**LAP3, Cytosol aminopeptidase in Oryctolagus cuniculus**

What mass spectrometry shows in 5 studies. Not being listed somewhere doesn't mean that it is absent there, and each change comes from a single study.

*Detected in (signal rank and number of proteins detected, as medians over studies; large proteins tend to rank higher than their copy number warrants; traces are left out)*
liver | no. 78 of 800 (3 studies, 77 to 180)
heart left ventricle | no. 220 of 4300 (1 study)
liver (Oryctolagus cuniculus with Rabbit haemorrhagic disease virus) | no. 170 of 1200 (1 study)
seminal plasma | no. 280 of 460 (1 study)